SND1 Staphylococcal nuclease domain-containing protein, Cavia porcellus

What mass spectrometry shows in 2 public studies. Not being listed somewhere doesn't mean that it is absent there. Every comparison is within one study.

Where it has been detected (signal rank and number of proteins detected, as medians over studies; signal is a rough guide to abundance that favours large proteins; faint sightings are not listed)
sclera [rank 97 of 6100 (1 study)]
choroid [rank 120 of 6700 (1 study)]
retina [rank 330 of 6600 (1 study)]
cochlea [rank 770 of 1300 (1 study)]